**Coasy antisense knockdown in livers of mice on a choline-deficient, high-fat diet**

All mice were fed a choline-deficient, L-amino acid-defined, high-fat diet that causes steatohepatitis. They received either an antisense oligonucleotide against Coasy or a control oligonucleotide, and whole livers were compared. Coasy is the bifunctional enzyme that carries out the last two steps of coenzyme A synthesis from pantothenate, and antisense oligonucleotides given to mice act mainly in the liver.

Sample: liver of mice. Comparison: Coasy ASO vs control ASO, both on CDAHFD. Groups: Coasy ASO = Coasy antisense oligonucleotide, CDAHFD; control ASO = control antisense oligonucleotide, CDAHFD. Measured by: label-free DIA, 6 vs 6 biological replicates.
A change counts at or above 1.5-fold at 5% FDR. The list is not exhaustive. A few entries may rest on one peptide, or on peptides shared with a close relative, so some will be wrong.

Of 8914 proteins tested, 83 were higher and 22 lower in “Coasy ASO” than in “control ASO”.

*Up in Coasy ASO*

| symbol | accession | fold | consistent replicates |
| --- | --- | --- | --- |
| Cyp4a14 | O35728 | 15x | 6/6 |
| Scd1 | P13516 | 15x | 6/6 |
| Cyp4a10 | O88833 | 14x | 6/6 |
| Ehhadh | Q9DBM2 | 8.2x | 6/6 |
| Acot3 | Q9QYR7 | 7.4x | 6/6 |
| Pdk4 | O70571 | 6.2x | 6/6 |
| Cyp4a31 | F8WGU9 | 5.3x | 6/6 |
| Acot2 | Q9QYR9 | 4.7x | 6/6 |
| Acot1 | O55137 | 4.6x | 6/6 |
| Pank3 | Q8R2W9 | 4.6x | 6/6 |
| Retsat | Q64FW2 | 4.1x | 6/6 |
| Cpt1b | Q924X2 | 4.1x | 5/5 |
| Acacb | E9Q4Z2 | 3.4x | 6/6 |
| Hmgcs1 | Q8JZK9 | 3.4x | 6/6 |
| Acaa1b | Q8VCH0 | 3.1x | 6/6 |
| Aacs | Q9D2R0 | 3x | 6/6 |
| Pmvk | Q9D1G2 | 2.8x | 6/6 |
| Albfm1 | F8VQ07 | 2.6x | 6/6 |
| Cyp2j9 | Q924D1 | 2.5x | 5/5 |
| Fasn | P19096 | 2.5x | 6/6 |
| Elovl6 | Q920L5 | 2.4x | 6/6 |
| Acly | Q91V92 | 2.4x | 6/6 |
| Ubiad1 | Q9DC60 | 2.3x | 6/6 |
| Sqle | P52019 | 2.3x | 6/6 |
| Idi1 | P58044 | 2.3x | 6/6 |
| Mvd | Q99JF5 | 2.2x | 6/6 |
| Me1 | P06801 | 2.2x | 6/6 |
| Cyp4a12b | A2A974 | 2.2x | 6/6 |
| Acot4 | Q8BWN8 | 2.1x | 6/6 |
| Acox1 | Q9R0H0 | 2.1x | 6/6 |
| Hmgcr | Q01237 | 2.1x | 6/6 |
| Slc27a1 | Q60714 | 2.1x | 6/6 |
| Lss | Q8BLN5 | 2.1x | 6/6 |
| Acss2 | Q9QXG4 | 2x | 6/6 |
| Acsl3 | Q9CZW4 | 2x | 6/6 |
| Elovl5 | Q8BHI7 | 2x | 6/6 |
| Tm6sf2 | Q8R1J1 | 1.9x | 6/6 |
| Cyp51a1 | Q8K0C4 | 1.9x | 6/6 |
| Acaca | Q5SWU9 | 1.9x | 6/6 |
| Spon2 | Q8BMS2 | 1.9x | 6/6 |
| Ddhd2 | Q80Y98 | 1.9x | 6/6 |
| Lactb2 | Q99KR3 | 1.9x | 6/6 |
| Gstt2 | Q61133 | 1.9x | 6/6 |
| Pex11a | Q9Z211 | 1.9x | 6/6 |
| Fdps | Q920E5 | 1.9x | 6/6 |
| Lgals9 | O08573 | 1.9x | 6/6 |
| Adtrp | Q8C138 | 1.9x | 6/6 |
| Noct | O35710 | 1.8x | 5/5 |
| Tm7sf2 | Q71KT5 | 1.8x | 6/6 |
| Angptl4 | Q9Z1P8 | 1.8x | 6/6 |
| Cyb5d2 | Q5SSH8 | 1.8x | 6/6 |
| Mgll | O35678 | 1.8x | 6/6 |
| Fdft1 | P53798 | 1.8x | 6/6 |
| Acaa1a | Q921H8 | 1.8x | 6/6 |
| Ugt1a5 | B2RT14 | 1.8x | 6/6 |
| Itih2 | Q61703 | 1.7x | 6/6 |
| Cyp2d40 | Q6P8N9 | 1.7x | 4/4 |
| Rdh11 | Q9QYF1 | 1.7x | 6/6 |
| Fads2 | Q9Z0R9 | 1.7x | 6/6 |
| Crat | P47934 | 1.7x | 6/6 |
| Hsdl2 | Q2TPA8 | 1.7x | 6/6 |
| Mknk2 | Q8CDB0 | 1.6x | 6/6 |
| Wwox | Q91WL8 | 1.6x | 6/6 |
| Dhcr24 | Q8VCH6 | 1.6x | 6/6 |
| Pcbd2 | Q9CZL5 | 1.6x | 6/6 |
| Tha1 | Q6XPS7 | 1.6x | 6/6 |
| Micu1 | Q8VCX5 | 1.6x | 6/6 |
| Pm20d2 | A3KG59 | 1.6x | 6/6 |
| Dhcr7 | O88455 | 1.6x | 6/6 |
| Acsl5 | Q8JZR0 | 1.6x | 6/6 |
| Insig2 | Q91WG1 | 1.6x | 6/6 |
| Elovl2 | Q9JLJ4 | 1.6x | 6/6 |
| Hsd17b7 | O88736 | 1.5x | 6/6 |
| Pyroxd2 | Q3U4I7 | 1.5x | 6/6 |
| Paqr9 | Q6TCG2 | 1.5x | 6/6 |
| Golt1a | Q9DCQ3 | 1.5x | 5/5 |
| Mthfr | Q9WU20 | 1.5x | 5/6 |
| Eci1 | P42125 | 1.5x | 6/6 |
| Camsap1 | A2AHC3 | 1.5x | 6/6 |
| Acsl4 | Q9QUJ7 | 1.5x | 6/6 |
| Nmnat1 | Q9EPA7 | 1.5x | 6/6 |
| Chp1 | P61022 | 1.5x | 6/6 |
| Pank1 | Q8K4K6 | 1.5x | 6/6 |

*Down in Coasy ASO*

| gene | accession | fold | consistent replicates |
| --- | --- | --- | --- |
| Coasy | Q9DBL7 | 11x | 6/6 |
| Mib1 | Q80SY4 | 3.3x | 6/6 |
| Mmaa | Q8C7H1 | 2.2x | 6/6 |
| Cldn14 | Q9Z0S3 | 2.1x | 4/4 |
| Fhit | O89106 | 2.1x | 6/6 |
| Saa3 | P04918 | 2x | 5/5 |
| Hao1 | Q9WU19 | 2x | 6/6 |
| Adhfe1 | Q8R0N6 | 1.9x | 6/6 |
| Ankrd33b | Q3U0L2 | 1.9x | 5/5 |
| Arsg | Q3TYD4 | 1.8x | 6/6 |
| Slc3a1 | Q91WV7 | 1.8x | 5/5 |
| Sema4g | Q9WUH7 | 1.8x | 6/6 |
| Enpp3 | Q6DYE8 | 1.8x | 6/6 |
| Tnc | Q80YX1 | 1.8x | 6/6 |
| Fam169b | Q8CHT6 | 1.7x | 6/6 |
| Saa4 | P31532 | 1.7x | 6/6 |
| Aebp1 | Q640N1 | 1.7x | 6/6 |
| C8a | Q8K182 | 1.6x | 6/6 |
| Arl4d | Q99PE9 | 1.6x | 6/6 |
| Tle5 | P63002 | 1.5x | 6/6 |
| Kat8 | Q9D1P2 | 1.5x | 6/6 |
| Calm1/Calm2/Calm3 | P0DP26 | 1.5x | 6/6 |

Coasy itself is strongly reduced. Peroxisome proliferator-activated receptor alpha targets rise, including Cyp4a14, Cyp4a10, Ehhadh, Acot1 to Acot4, Cpt1b and Pdk4, consistent with a defect in fatty acid handling. Pantothenate kinases Pank3 and Pank1, which act upstream in coenzyme A synthesis, go up, as do enzymes of lipogenesis (Scd1, Fasn, Acly, Elovl6) and of cholesterol synthesis (Hmgcs1, Sqle, Mvd, Cyp51a1).